Title: Androstenediol monosulfate

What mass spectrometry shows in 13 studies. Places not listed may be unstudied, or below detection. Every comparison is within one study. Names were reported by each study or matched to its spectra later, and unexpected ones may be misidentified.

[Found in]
  blood plasma (Homo sapiens) [10 studies]
  feces (Homo sapiens) [2 studies]
  urine (Homo sapiens) [2 studies]
  blood serum (Homo sapiens) [1 study]
  blood serum (Homo sapiens with Plasmodium falciparum) [1 study]
  feces (microbial community with Homo sapiens) [1 study]

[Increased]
  melioidosis vs culture-negative suspected infection — blood plasma of adult patients hospitalized with suspected infection and control participants — 1.7x (n=22)
  Plasmodium falciparum malaria vs before infection — serum of children — 1.7x (n=99)
  week 2 vs week 1 after diagnosis — stool of people with primary Clostridioides difficile infection — 1.8x (n=46)
  week 4 vs week 1 after diagnosis — stool of people with primary Clostridioides difficile infection — 3.3x (n=36)

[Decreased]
  during COVID-19 vs before COVID-19 diagnosis — plasma of patients with COVID-19 — 1.9x (n=86)